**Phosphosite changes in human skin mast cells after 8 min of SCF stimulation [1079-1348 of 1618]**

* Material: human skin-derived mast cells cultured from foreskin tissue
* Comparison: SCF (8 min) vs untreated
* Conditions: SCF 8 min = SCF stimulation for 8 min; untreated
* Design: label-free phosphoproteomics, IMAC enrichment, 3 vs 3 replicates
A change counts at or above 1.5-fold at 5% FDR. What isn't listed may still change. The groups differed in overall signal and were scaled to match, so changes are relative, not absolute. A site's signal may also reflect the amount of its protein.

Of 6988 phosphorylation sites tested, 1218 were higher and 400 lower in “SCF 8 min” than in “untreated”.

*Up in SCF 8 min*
Protein 4.1 (EPB41 S684) [P11171]: 3.2x, 3/3 agree, q=0.02; Serine/threonine-protein kinase PAK 2 (PAK2 S197) [Q13177]: 3.2x, 3/3 agree, q=0.002; Probable E3 ubiquitin-protein ligase IRF2BPL (IRF2BPL S657) [Q9H1B7]: 3.2x, 3/3 agree, q=0.001; ATP-dependent RNA helicase DDX50 (DDX50 S113) [Q9BQ39]: 3.2x, 3/3 agree, q=0.02; Lamin-B1 (LMNB1 T20) [P20700]: 3.2x, 3/3 agree, q=0.002; Leucine-rich repeat flightless-interacting protein 1 (LRRFIP1 S618) [Q32MZ4]: 3.2x, 3/3 agree, q=0.003; Neuroblast differentiation-associated protein AHNAK (AHNAK S5552) [Q09666]: 3.2x, 3/3 agree, q=0.005; GRB2-related adapter protein 2 (GRAP2 T262) [O75791]: 3.2x, 3/3 agree, q=0.04; Epidermal growth factor receptor substrate 15 (EPS15 T777) [P42566]: 3.2x, 3/3 agree, q=0.002; RAS protein activator like-3 (RASAL3 S865) [Q86YV0]: 3.2x, 3/3 agree, q=0.005; Ribonucleoprotein PTB-binding 1 (RAVER1 T463) [Q8IY67]: 3.2x, 3/3 agree, q=0.005; SAM domain-containing protein SAMSN-1 (SAMSN1 S74) [Q9NSI8]: 3.2x, 3/3 agree, q=0.001; Bridging integrator 2 (BIN2 S249) [A0A0A0MT10]: 3.2x, 3/3 agree, q=0.001; RAS protein activator like-3 (RASAL3 S164) [Q86YV0]: 3.2x, 3/3 agree, q=0.002; TRAF-type zinc finger domain-containing protein 1 (TRAFD1 S470) [O14545]: 3.2x, 3/3 agree, q=0.003; Tensin-1 (TNS1 S1296) [Q9HBL0]: 3.2x, 3/3 agree, q=0.003; Serine/threonine-protein kinase PRP4 homolog (PRP4K S257) [Q13523]: 3.1x, 3/3 agree, q=0.04; Unconventional prefoldin RPB5 interactor 1 (URI1 S372) [O94763]: 3.1x, 3/3 agree, q=0.003; Nicotinate phosphoribosyltransferase (NAPRT S537) [Q6XQN6]: 3.1x, 2/2 agree, q=0.005; Mediator of DNA damage checkpoint protein 1 (MDC1 S1775) [Q14676]: 3.1x, 3/3 agree, q=0.003; BRISC and BRCA1-A complex member 1 (BABAM1 S29) [Q9NWV8]: 3.1x, 3/3 agree, q=0.004; Protein capicua homolog (CIC S2306) [Q96RK0]: 3.1x, 3/3 agree, q=0.02; Transmembrane channel-like protein 8 (TMC8 S714) [Q8IU68]: 3.1x, 3/3 agree, q=0.01.
CXXC-type zinc finger protein 1 (CXXC1 S224) [Q9P0U4]: 3.1x, 3/3 agree, q=0.004; Ran GTPase-activating protein 1 (RANGAP1 S428) [P46060]: 3.1x, 3/3 agree, q=0.006; Cytoplasmic dynein 1 light intermediate chain 1 (DYNC1LI1 S510) [Q9Y6G9]: 3.1x, 3/3 agree, q=0.002; Early estrogen-induced gene 1 protein (EEIG1 S373) [Q5T9C2]: 3.1x, 3/3 agree, q=0.003; Ribosomal protein S6 kinase beta-1 (RPS6KB1 S447) [P23443]: 3.1x, 2/2 agree, q=0.006; Protein Niban 1 (NIBAN1 S646) [Q9BZQ8]: 3.1x, 3/3 agree, q=0.01; Neuroblast differentiation-associated protein AHNAK (AHNAK S1068) [Q09666]: 3.1x, 3/3 agree, q=0.01; 182 kDa tankyrase-1-binding protein (TNKS1BP1 S836) [Q9C0C2]: 3.1x, 3/3 agree, q=0.01; Chromosome alignment-maintaining phosphoprotein 1 (CHAMP1 S319) [Q96JM3]: 3.1x, 3/3 agree, q=0.006; BAG family molecular chaperone regulator 3 (BAG3 S377) [O95817]: 3.1x, 3/3 agree, q=0.002; GEM-interacting protein (GMIP S437) [Q9P107]: 3.1x, 3/3 agree, q=0.002; Neurobeachin-like protein 2 (NBEAL2 S1647) [Q6ZNJ1]: 3x, 3/3 agree, q=0.005; Zinc finger CCHC domain-containing protein 8 (ZCCHC8 S658) [Q6NZY4]: 3x, 3/3 agree, q=0.009; Coiled-coil domain-containing protein 88B (CCDC88B S600) [A6NC98]: 3x, 3/3 agree, q=0.03; Serine/arginine-rich splicing factor 7 (SRSF7 S171 and/or S173) [Q16629]: 3x, 3/3 agree, q=0.01; Putative RNA-binding protein 15B (RBM15B S265) [Q8NDT2]: 3x, 2/2 agree, q=0.01; ETS-related transcription factor Elf-1 (ELF1 S432) [P32519]: 3x, 3/3 agree, q=0.007; Rho GTPase-activating protein 25 (ARHGAP25 S533) [P42331]: 3x, 3/3 agree, q=0.0008; Activating transcription factor 7-interacting protein 1 (ATF7IP S559) [Q6VMQ6]: 3x, 2/2 agree, q=0.01; Neurabin-2 (PPP1R9B S100) [Q96SB3]: 3x, 3/3 agree, q=0.002; GRB2-related adapter protein 2 (GRAP2 S236) [O75791]: 3x, 3/3 agree, q=0.008; Src substrate cortactin (CTTN S405) [Q14247]: 3x, 3/3 agree, q=0.01; Hyccin 2 (HYCC2 S430) [Q8IXS8]: 3x, 3/3 agree, q=0.004.
Centrosomal protein of 170 kDa (CEP170 S1160) [Q5SW79]: 3x, 2/2 agree, q=0.006; Ataxin-2-like protein (ATXN2L S111) [Q8WWM7]: 3x, 3/3 agree, q=0.003; Transforming acidic coiled-coil-containing protein 3 (TACC3 S71) [Q9Y6A5]: 3x, 2/2 agree, q=0.003; Transmembrane protein 131 (TMEM131 S1863) [Q92545]: 3x, 3/3 agree, q=0.009; Tyrosine-protein phosphatase non-receptor type 11 (PTPN11 Y580) [Q06124]: 3x, 3/3 agree, q=0.003; E3 ubiquitin-protein ligase UBR5 (UBR5 S1549) [O95071]: 3x, 3/3 agree, q=0.008; Alpha-taxilin (TXLNA S515) [P40222]: 3x, 3/3 agree, q=0.003; Zinc finger protein 609 (ZNF609 S467) [O15014]: 3x, 3/3 agree, q=0.003; GPN-loop GTPase 1 (GPN1 S314) [Q9HCN4]: 3x, 3/3 agree, q=0.006; Serine/threonine-protein kinase WNK1 (WNK1 S1978) [Q9H4A3]: 2.9x, 3/3 agree, q=0.006; Probable E3 ubiquitin-protein ligase HECTD4 (HECTD4 S1075) [Q9Y4D8]: 2.9x, 3/3 agree, q=0.005; Interferon regulatory factor 2-binding protein 2 (IRF2BP2 S455) [Q7Z5L9]: 2.9x, 3/3 agree, q=0.02; Germinal center-associated signaling and motility-like protein (GCSAML Y110) [Q5JQS6]: 2.9x, 3/3 agree, q=0.002; Junctional adhesion molecule A (F11R S284) [Q9Y624]: 2.9x, 3/3 agree, q=0.007; Protein AHNAK2 (AHNAK2 S4477) [Q8IVF2]: 2.9x, 3/3 agree, q=0.02; Cytokine-dependent hematopoietic cell linker (CLNK S267) [A0A0A0MSJ4]: 2.9x, 3/3 agree, q=0.02; Protein IWS1 homolog (IWS1 S720) [Q96ST2]: 2.9x, 3/3 agree, q=0.01; Zinc finger CCCH-type antiviral protein 1 (ZC3HAV1 S378) [Q7Z2W4]: 2.9x, 3/3 agree, q=0.002; Pantothenate kinase 2, mitochondrial (PANK2 S168) [Q9BZ23]: 2.9x, 3/3 agree, q=0.03; Syntaxin-7 (STX7 S131) [O15400]: 2.9x, 2/2 agree, q=0.02; TBC1 domain family member 5 (TBC1D5 S554) [Q92609]: 2.9x, 3/3 agree, q=0.005; Docking protein 3 (DOK3 S194) [Q7L591]: 2.9x, 3/3 agree, q=0.01; Thioredoxin-related transmembrane protein 1 (TMX1 S226) [Q9H3N1]: 2.9x, 2/2 agree, q=0.02.
GEM-interacting protein (GMIP S19) [Q9P107]: 2.9x, 3/3 agree, q=0.005; Matrin-3 (MATR3 S188) [P43243]: 2.9x, 2/2 agree, q=0.007; Biorientation of chromosomes in cell division protein 1-like 1 (BOD1L1 S538) [Q8NFC6]: 2.9x, 3/3 agree, q=0.001; Kinesin-like protein KIF18B (KIF18B S662) [Q86Y91]: 2.9x, 3/3 agree, q=0.002; Serine/threonine-protein kinase PAK 1 (PAK1 S204) [Q13153]: 2.8x, 3/3 agree, q=0.002; Dedicator of cytokinesis protein 2 (DOCK2 S1685) [Q92608]: 2.8x, 3/3 agree, q=0.002; RalBP1-associated Eps domain-containing protein 1 (REPS1 S272) [Q96D71]: 2.8x, 3/3 agree, q=0.008; Lamin-B2 (LMNB2 T34) [Q03252]: 2.8x, 3/3 agree, q=0.003; G patch domain-containing protein 8 (GPATCH8 S1107) [Q9UKJ3]: 2.8x, 3/3 agree, q=0.005; E3 ubiquitin-protein ligase RNF31 (RNF31 S466) [Q96EP0]: 2.8x, 3/3 agree, q=0.003; Mast/stem cell growth factor receptor Kit (KIT S688) [P10721]: 2.8x, 3/3 agree, q=0.03; Phosphatidylinositol 4-kinase beta (PI4KB S258) [Q9UBF8]: 2.8x, 3/3 agree, q=0.02; Nuclear receptor corepressor 2 (NCOR2 T946) [Q9Y618]: 2.8x, 3/3 agree, q=0.009; WW domain-containing adapter protein with coiled-coil (WAC T293) [Q9BTA9]: 2.8x, 3/3 agree, q=0.01; Protein kinase C-binding protein 1 (ZMYND8 S547) [Q9ULU4]: 2.8x, 3/3 agree, q=0.006; E3 ubiquitin-protein ligase ZNRF2 (ZNRF2 S19) [Q8NHG8]: 2.8x, 3/3 agree, q=0.02; Forkhead box protein O3 (FOXO3 S12) [O43524]: 2.8x, 3/3 agree, q=0.02; Receptor-interacting serine/threonine-protein kinase 1 (RIPK1 S320) [Q13546]: 2.8x, 2/2 agree, q=0.005; Rho GTPase-activating protein 25 (ARHGAP25 S362) [P42331]: 2.8x, 3/3 agree, q=0.002; Mitogen-activated protein kinase kinase kinase 7 (DKFZp586F0420 S70) [Q9UG54]: 2.8x, 3/3 agree, q=0.002; Treacle protein (TCOF1 S967) [Q13428]: 2.8x, 3/3 agree, q=0.002; 14-3-3 protein zeta/delta (YWHAZ S207) [P63104]: 2.8x, 2/2 agree, q=0.04; Nuclear factor of activated T-cells, cytoplasmic 2 (NFATC2 S363) [Q13469]: 2.8x, 3/3 agree, q=0.003.
Cyclin-Y (CCNY S25) [Q8ND76]: 2.8x, 3/3 agree, q=0.02; F-actin-uncapping protein LRRC16A (CARMIL1 S1261) [Q5VZK9]: 2.8x, 3/3 agree, q=0.004; PALM2-AKAP2 fusion protein (PALM2AKAP2 S951) [Q9Y2D5]: 2.7x, 3/3 agree, q=0.006; Exosome complex component RRP4 (EXOSC2 S124) [Q13868]: 2.7x, 3/3 agree, q=0.007; Fos-related antigen 2 (FOSL2 S83) [P15408]: 2.7x, 2/2 agree, q=0.01; B-cell CLL/lymphoma 7 protein family member C (BCL7C S156) [Q8WUZ0]: 2.7x, 3/3 agree, q=0.009; Phosphatidylinositol 4-kinase type 2-alpha (PI4K2A S5) [Q9BTU6]: 2.7x, 3/3 agree, q=0.005; Sialic acid-binding Ig-like lectin 9 (SIGLEC9 Y456) [Q9Y336]: 2.7x, 3/3 agree, q=0.006; Protein PAXX (PAXX S148) [Q9BUH6]: 2.7x, 3/3 agree, q=0.005; Pantothenate kinase 2, mitochondrial (PANK2 S169) [Q9BZ23]: 2.7x, 3/3 agree, q=0.04; Anaphase-promoting complex subunit 1 (ANAPC1 S688) [Q9H1A4]: 2.7x, 3/3 agree, q=0.003; Ran-binding protein 3 (RANBP3 S126) [Q9H6Z4]: 2.7x, 3/3 agree, q=0.001; GRB10-interacting GYF protein 1 (GIGYF1 S638) [O75420]: 2.7x, 3/3 agree, q=0.008; Calcium-regulated heat-stable protein 1 (CARHSP1 S52) [Q9Y2V2]: 2.7x, 2/2 agree, q=0.01; C-Jun-amino-terminal kinase-interacting protein 4 (SPAG9 S203) [O60271]: 2.7x, 3/3 agree, q=0.007; Zinc finger CCCH domain-containing protein 14 (ZC3H14 S343) [Q6PJT7]: 2.7x, 3/3 agree, q=0.007; Serine/threonine-protein kinase PAK 2 (PAK2 S152) [Q13177]: 2.7x, 3/3 agree, q=0.002; Protein CLEC16A (CLEC16A S980) [Q2KHT3]: 2.7x, 3/3 agree, q=0.009; Protein LYRIC (MTDH T143) [Q86UE4]: 2.7x, 3/3 agree, q=0.03; Lymphocyte transmembrane adapter 1 (LAX1 Y294) [Q8IWV1]: 2.7x, 2/2 agree, q=0.03; Phosphatase and actin regulator (PHACTR2 S560) [O75167]: 2.7x, 3/3 agree, q=0.004; Serine/threonine-protein kinase WNK1 (WNK1 S167) [Q9H4A3]: 2.7x, 3/3 agree, q=0.003; Vimentin (VIM S39) [P08670]: 2.7x, 3/3 agree, q=0.001.
Histone-lysine N-methyltransferase 2A (KMT2A S3036) [Q03164]: 2.7x, 3/3 agree, q=0.003; PHD finger protein 3 (PHF3 S1133) [Q92576]: 2.7x, 3/3 agree, q=0.002; LIM domain-containing protein 1 (LIMD1 S316) [Q9UGP4]: 2.6x, 3/3 agree, q=0.002; Chromosome alignment-maintaining phosphoprotein 1 (CHAMP1 S386) [Q96JM3]: 2.6x, 3/3 agree, q=0.01; TERF1-interacting nuclear factor 2 (TINF2 S295) [Q9BSI4]: 2.6x, 2/2 agree, q=0.01; Heat shock protein beta-1 (HSPB1 S65) [P04792]: 2.6x, 3/3 agree, q=0.006; Rapamycin-insensitive companion of mTOR (RICTOR S1284) [Q6R327]: 2.6x, 3/3 agree, q=0.005; Centrosomal protein 43 (CEP43 S156) [O95684]: 2.6x, 2/2 agree, q=0.04; Transmembrane protein C16orf54 (C16orf54 T71) [Q6UWD8]: 2.6x, 3/3 agree, q=0.002; Histone acetyltransferase KAT7 (KAT7 S50) [O95251]: 2.6x, 3/3 agree, q=0.02; Ras-related protein Rab-44 (RAB44 T434) [Q7Z6P3]: 2.6x, 3/3 agree, q=0.006; Inactive phospholipase C-like protein 2 (PLCL2 S17) [Q9UPR0]: 2.6x, 3/3 agree, q=0.003; Mitogen-activated protein kinase 14 (MAPK14 Y182) [Q16539]: 2.6x, 3/3 agree, q=0.004; Proliferation marker protein Ki-67 (MKI67 S2223) [P46013]: 2.6x, 3/3 agree, q=0.007; Transcription initiation factor TFIID subunit 12 (TAF12 T43) [Q16514]: 2.6x, 3/3 agree, q=0.02; Huntingtin (HTT S1199) [P42858]: 2.6x, 2/2 agree, q=0.04; Microspherule protein 1 (MCRS1 S108) [Q96EZ8]: 2.6x, 3/3 agree, q=0.003; Homer protein homolog 3 (HOMER3 S159) [Q9NSC5]: 2.6x, 3/3 agree, q=0.003; Anaphase-promoting complex subunit 1 (ANAPC1 T530) [Q9H1A4]: 2.6x, 3/3 agree, q=0.004; BET1 homolog (BET1 S50) [O15155]: 2.6x, 3/3 agree, q=0.004; TBC1 domain family member 9B (TBC1D9B T1239) [Q66K14]: 2.6x, 2/2 agree, q=0.007; FMR1-interacting protein NUFIP2 (NUFIP2 S629) [Q7Z417]: 2.6x, 3/3 agree, q=0.01; Ankyrin repeat and LEM domain-containing protein 2 (ANKLE2 S268) [Q86XL3]: 2.6x, 3/3 agree, q=0.03.
Ubiquitin carboxyl-terminal hydrolase MINDY-1 (MINDY1 S441) [Q8N5J2]: 2.6x, 3/3 agree, q=0.003; DENN domain-containing protein 4C (DENND4C S1325) [Q5VZ89]: 2.5x, 3/3 agree, q=0.002; Dedicator of cytokinesis protein 11 (DOCK11 S31) [Q5JSL3]: 2.5x, 3/3 agree, q=0.03; WD repeat-containing protein 44 (WDR44 S262) [Q5JSH3]: 2.5x, 3/3 agree, q=0.006; Serine/arginine-rich splicing factor 5 (SRSF5 S229) [Q13243]: 2.5x, 3/3 agree, q=0.009; Nuclear receptor corepressor 1 (NCOR1 S918) [O75376]: 2.5x, 2/2 agree, q=0.01; Cyclic AMP-dependent transcription factor ATF-2 (ATF2 T71) [P15336]: 2.5x, 3/3 agree, q=0.03; Protein capicua homolog (CIC S2203) [Q96RK0]: 2.5x, 3/3 agree, q=0.02; Cas scaffolding protein family member 4 (CASS4 S249) [Q9NQ75]: 2.5x, 3/3 agree, q=0.002; Serine/arginine-rich splicing factor 11 (SRSF11 S207) [Q05519]: 2.5x, 3/3 agree, q=0.009; Protein ELYS (AHCTF1 S1925) [Q8WYP5]: 2.5x, 3/3 agree, q=0.02; Proline-rich protein 14 (PRR14 S333) [Q9BWN1]: 2.5x, 3/3 agree, q=0.009; RAS protein activator like-3 (RASAL3 S72) [Q86YV0]: 2.5x, 3/3 agree, q=0.007; Protein scribble homolog (SCRIB S772) [A0A0G2JMS7]: 2.5x, 3/3 agree, q=0.005; Microtubule-associated protein 1A (MAP1A S2022) [P78559]: 2.5x, 3/3 agree, q=0.003; Nuclear pore complex protein Nup98-Nup96 (NUP98 S612) [P52948]: 2.5x, 3/3 agree, q=0.006; Ribonucleoprotein PTB-binding 1 (RAVER1 S524) [Q8IY67]: 2.5x, 2/2 agree, q=0.03; Tyrosine-protein kinase SYK (SYK S297) [P43405]: 2.5x, 3/3 agree, q=0.009; Ribonuclease P protein subunit p30 (RPP30 S251) [P78346]: 2.5x, 3/3 agree, q=0.01; Beta-sarcoglycan (SGCB S13) [Q16585]: 2.5x, 2/2 agree, q=0.02; ADP-ribosylation factor-like protein 6-interacting protein 6 (ARL6IP6 S80) [Q8N6S5]: 2.5x, 3/3 agree, q=0.03; GTP-binding protein REM 1 (REM1 S24) [O75628]: 2.5x, 3/3 agree, q=0.004; Zinc finger CCCH domain-containing protein 18 (ZC3H18 S6) [Q86VM9]: 2.5x, 3/3 agree, q=0.008.
GRB2-associated-binding protein 3 (GAB3 S344) [Q8WWW8]: 2.4x, 3/3 agree, q=0.02; Splicing factor 1 (SF1 S80) [Q15637]: 2.4x, 3/3 agree, q=0.007; Sentrin-specific protease 1 (SENP1 S157) [Q9P0U3]: 2.4x, 3/3 agree, q=0.005; Zinc transporter ZIP11 (SLC39A11 S140) [Q8N1S5]: 2.4x, 3/3 agree, q=0.03; Dedicator of cytokinesis protein 10 (DOCK10 S1232) [Q96BY6]: 2.4x, 3/3 agree, q=0.007; Nuclear receptor corepressor 2 (NCOR2 S1778) [Q9Y618]: 2.4x, 3/3 agree, q=0.04; AT-rich interactive domain-containing protein 1A (ARID1A S382) [O14497]: 2.4x, 3/3 agree, q=0.002; Epidermal growth factor receptor substrate 15-like 1 (EPS15L1 S229) [Q9UBC2]: 2.4x, 3/3 agree, q=0.005; Bcl2-associated agonist of cell death (BAD S134) [Q92934]: 2.4x, 3/3 agree, q=0.008; Calcium/calmodulin-dependent protein kinase kinase 2 (CAMKK2 S100) [Q96RR4]: 2.4x, 2/2 agree, q=0.01; Microtubule organization protein AKNA (AKNA S534) [Q7Z591]: 2.4x, 3/3 agree, q=0.03; TRAF-type zinc finger domain-containing protein 1 (TRAFD1 S409) [O14545]: 2.4x, 3/3 agree, q=0.02; Histone deacetylase 5 (HDAC5 S661) [Q9UQL6]: 2.4x, 3/3 agree, q=0.02; Zinc finger protein 521 (ZNF521 S608) [Q96K83]: 2.4x, 3/3 agree, q=0.04; Serine/threonine-protein kinase PAK 1 (PAK1 S220) [Q13153]: 2.4x, 3/3 agree, q=0.01; OTU domain-containing protein 4 (OTUD4 S1006) [Q01804]: 2.4x, 3/3 agree, q=0.005; Mitochondrial antiviral-signaling protein (MAVS S222) [Q7Z434]: 2.4x, 3/3 agree, q=0.005; Transcription intermediary factor 1-beta (TRIM28 T541) [Q13263]: 2.4x, 3/3 agree, q=0.005; Coiled-coil domain-containing protein 6 (CCDC6 S244) [Q16204]: 2.4x, 3/3 agree, q=0.002; Reticulon-4 (RTN4 S107) [Q9NQC3]: 2.4x, 3/3 agree, q=0.01; GRB2-associated-binding protein 2 (GAB2 T391) [Q9UQC2]: 2.4x, 3/3 agree, q=0.007; Nuclear mitotic apparatus protein 1 (NUMA1 S1969) [Q14980]: 2.4x, 3/3 agree, q=0.02; Protein argonaute-4 (AGO4/AGO1 T536) [Q9HCK5]: 2.4x, 2/2 agree, q=0.01.
Epidermal growth factor receptor substrate 15 (EPS15 S814) [P42566]: 2.4x, 3/3 agree, q=0.03; Dedicator of cytokinesis protein 8 (DOCK8 S2096) [Q8NF50]: 2.4x, 3/3 agree, q=0.01; E3 ubiquitin-protein ligase RNF25 (RNF25 S450) [Q96BH1]: 2.4x, 3/3 agree, q=0.009; Opioid growth factor receptor (OGFR S577) [Q9NZT2]: 2.4x, 3/3 agree, q=0.03; mRNA (2'-O-methyladenosine-N(6)-)-methyltransferase (PCIF1 S116) [Q9H4Z3]: 2.4x, 3/3 agree, q=0.02; Symplekin (SYMPK S1175) [Q92797]: 2.4x, 3/3 agree, q=0.04; Nuclear-interacting partner of ALK (ZC3HC1 S394) [Q86WB0]: 2.4x, 3/3 agree, q=0.01; Nucleoporin NUP188 (NUP188 S1709) [Q5SRE5]: 2.4x, 3/3 agree, q=0.007; Zinc finger protein 747 (ZNF747 S141) [Q9BV97]: 2.4x, 3/3 agree, q=0.01; Myristoylated alanine-rich C-kinase substrate (MARCKS S101) [P29966]: 2.3x, 3/3 agree, q=0.02; Protein transport protein Sec16A (SEC16A S2083) [O15027]: 2.3x, 3/3 agree, q=0.003; Jupiter microtubule associated homolog 1 (JPT1 S87) [Q9UK76]: 2.3x, 3/3 agree, q=0.01; Rho guanine nucleotide exchange factor 11 (ARHGEF11 T1462) [O15085]: 2.3x, 3/3 agree, q=0.05; Mast/stem cell growth factor receptor Kit (KIT Y721) [P10721]: 2.3x, 3/3 agree, q=0.01; E3 ubiquitin-protein ligase RING1 (RING1 S248) [Q06587]: 2.3x, 2/2 agree, q=0.01; Protein scribble homolog (SCRIB S754) [A0A0G2JMS7]: 2.3x, 2/2 agree, q=0.02; Neuroblast differentiation-associated protein AHNAK (AHNAK S5830) [Q09666]: 2.3x, 3/3 agree, q=0.005; Dual specificity mitogen-activated protein kinase kinase 2 (MAP2K2 T394) [P36507]: 2.3x, 2/2 agree, q=0.01; Nuclear pore complex protein Nup98-Nup96 (NUP98 S1028) [P52948]: 2.3x, 3/3 agree, q=0.003; Serine/threonine-protein kinase mTOR (MTOR S2481) [P42345]: 2.3x, 2/2 agree, q=0.04; Apoptotic chromatin condensation inducer in the nucleus (ACIN1 S990) [Q9UKV3]: 2.3x, 3/3 agree, q=0.01; G-protein coupled receptor 65 (GPR65 S324) [Q8IYL9]: 2.3x, 3/3 agree, q=0.006; EF-hand domain-containing protein D2 (EFHD2 S74) [Q96C19]: 2.3x, 3/3 agree, q=0.003.
Septin-11 (Septin-11 S17) [D6RGI3]: 2.3x, 3/3 agree, q=0.04; Transcription factor SPT20 homolog (SUPT20H S524) [Q8NEM7]: 2.3x, 3/3 agree, q=0.04; Nuclear mitotic apparatus protein 1 (NUMA1 S1757) [Q14980]: 2.3x, 3/3 agree, q=0.002; Stathmin (STMN1 S38) [P16949]: 2.3x, 3/3 agree, q=0.002; Lariat debranching enzyme (DBR1 S514) [Q9UK59]: 2.3x, 3/3 agree, q=0.005; CapZ-interacting protein (RCSD1 S216) [Q6JBY9]: 2.3x, 3/3 agree, q=0.005; Pleckstrin homology domain-containing family A member 5 (PLEKHA5 S471) [Q9HAU0]: 2.3x, 3/3 agree, q=0.04; Ribosomal protein S6 kinase alpha-3 (RPS6KA3 S369) [P51812]: 2.3x, 3/3 agree, q=0.006; Microtubule-associated protein 1A (MAP1A S2449) [P78559]: 2.3x, 3/3 agree, q=0.01; Heat shock factor protein 1 (HSF1 S291) [Q00613]: 2.3x, 2/2 agree, q=0.03.

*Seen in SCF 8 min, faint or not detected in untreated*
ATPase family AAA domain-containing protein 2 (ATAD2 T1152) [Q6PL18]: 3/3 replicates; Son of sevenless homolog 1 (SOS1 S1210) [Q07889]: 3/3 replicates; Rho GTPase-activating protein 7 (DLC1 S642) [Q96QB1]: 3/3 replicates; Microtubule-associated protein 4 (MAP4 S787) [P27816]: 3/3 replicates; Stathmin (STMN1 S16) [P16949]: 3/3 replicates; Ras-related protein Rap-2c (RAP2C Y166) [Q9Y3L5]: 3/3 replicates; Serine/threonine-protein kinase ATR (ATR S436) [Q13535]: 3/3 replicates; Z-DNA-binding protein 1 (ZBP1 S309) [Q9H171]: 3/3 replicates; CapZ-interacting protein (RCSD1 S120) [Q6JBY9]: 3/3 replicates; Dedicator of cytokinesis protein 7 (DOCK7 S439) [Q96N67]: 3/3 replicates; Zinc finger protein 609 (ZNF609 S252) [O15014]: 3/3 replicates; Phosphatidylinositol-3,5-bisphosphate 3-phosphatase MTMR6 (MTMR6 S561) [Q9Y217]: 3/3 replicates.

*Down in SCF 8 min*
Neuroblast differentiation-associated protein AHNAK (AHNAK S5782) [Q09666]: 1.6x, 3/3 agree, q=0.04; Protein piccolo (PCLO S1349) [Q9Y6V0]: 1.6x, 3/3 agree, q=0.02; Fermitin family homolog 3 (FERMT3 S8) [Q86UX7]: 1.6x, 3/3 agree, q=0.04; Transcriptional activator Myb (MYB S685) [F8W8G5]: 1.6x, 3/3 agree, q=0.05; Band 4.1-like protein 1 (EPB41L1 S650) [Q9H4G0]: 1.6x, 3/3 agree, q=0.04; Ubiquitin carboxyl-terminal hydrolase 1 (USP1 S655) [O94782]: 1.6x, 3/3 agree, q=0.03; RAF proto-oncogene serine/threonine-protein kinase (RAF1 S621) [P04049]: 1.6x, 2/2 agree, q=0.04; Eukaryotic translation initiation factor 4E transporter (EIF4ENIF1 S345) [Q9NRA8]: 1.6x, 3/3 agree, q=0.04; Zinc finger protein ubi-d4 (DPF2 S142) [Q92785]: 1.6x, 3/3 agree, q=0.03; Alpha-adducin (ADD1/ADD3 S726) [P35611]: 1.6x, 3/3 agree, q=0.04.
Vesicle-associated membrane protein 8 (VAMP8 T54) [Q9BV40]: 1.6x, 3/3 agree, q=0.04; TBC domain-containing protein kinase-like protein (TBCK S890) [Q8TEA7]: 1.6x, 3/3 agree, q=0.03; Intercellular adhesion molecule 1 (ICAM1 T530) [P05362]: 1.6x, 3/3 agree, q=0.03; Protein PAT1 homolog 1 (PATL1 S179) [Q86TB9]: 1.6x, 3/3 agree, q=0.02; von Willebrand factor A domain-containing protein 5A (VWA5A T544) [O00534]: 1.6x, 3/3 agree, q=0.04; Linker for activation of T-cells family member 1 (LAT S84) [O43561]: 1.6x, 3/3 agree, q=0.02; Nuclear receptor corepressor 1 (NCOR1 S999) [O75376]: 1.6x, 3/3 agree, q=0.04; RNA-binding protein 14 (RBM14 S582) [Q96PK6]: 1.6x, 3/3 agree, q=0.04; Serine/arginine repetitive matrix protein 1 (SRRM1 S653) [Q8IYB3]: 1.6x, 3/3 agree, q=0.04; Synaptotagmin-like protein 3 (SYTL3 S231) [Q4VX76]: 1.6x, 3/3 agree, q=0.04.
Serine/threonine-protein kinase PRP4 homolog (PRP4K S294) [Q13523]: 1.6x, 3/3 agree, q=0.02; Cofilin-1 (CFL1 S3) [P23528]: 1.6x, 3/3 agree, q=0.03; Band 4.1-like protein 1 (EPB41L1 S784) [Q9H4G0]: 1.6x, 3/3 agree, q=0.02; Serine/arginine repetitive matrix protein 2 (SRRM2 S2694) [Q9UQ35]: 1.6x, 3/3 agree, q=0.04; DENN domain-containing protein 1C (DENND1C S596) [Q8IV53]: 1.6x, 3/3 agree, q=0.05; Serine/arginine repetitive matrix protein 2 (SRRM2 S1972) [Q9UQ35]: 1.6x, 3/3 agree, q=0.03; Transcription factor Sp1 (SP1 S7) [P08047]: 1.6x, 3/3 agree, q=0.04; Serine/threonine-protein kinase PRP4 homolog (PRP4K S292) [Q13523]: 1.6x, 3/3 agree, q=0.04; Transmembrane protein C16orf54 (C16orf54 T116) [Q6UWD8]: 1.6x, 3/3 agree, q=0.03; Tyrosine-protein kinase (TYK2 S580) [P29597]: 1.6x, 3/3 agree, q=0.04.
DENN domain-containing protein 1A (DENND1A T707) [Q8TEH3]: 1.6x, 3/3 agree, q=0.04; Rho guanine nucleotide exchange factor 18 (ARHGEF18 S1291) [Q6ZSZ5]: 1.6x, 3/3 agree, q=0.04; Glucose-6-phosphate 1-dehydrogenase (G6PD T402) [P11413]: 1.6x, 3/3 agree, q=0.04; Sin3 histone deacetylase corepressor complex component SDS3 (SUDS3 S32) [Q9H7L9]: 1.6x, 3/3 agree, q=0.05; Linker for activation of T-cells family member 1 (LAT S43) [O43561]: 1.5x, 3/3 agree, q=0.04; Nuclear pore complex protein Nup153 (NUP153 S380) [P49790]: 1.5x, 3/3 agree, q=0.04; Pre-mRNA-splicing factor SLU7 (SLU7 S215) [O95391]: 1.5x, 3/3 agree, q=0.04; Histone H1.3 (H1-3 T18) [P16402]: 1.5x, 3/3 agree, q=0.03; NAD-dependent protein deacylase sirtuin-6 (SIRT6 T294) [Q8N6T7]: 1.5x, 3/3 agree, q=0.05; Tenascin (TNC S72) [P24821]: 1.5x, 3/3 agree, q=0.04.
Serine/arginine repetitive matrix protein 1 (SRRM1 S431) [Q8IYB3]: 1.5x, 3/3 agree, q=0.03.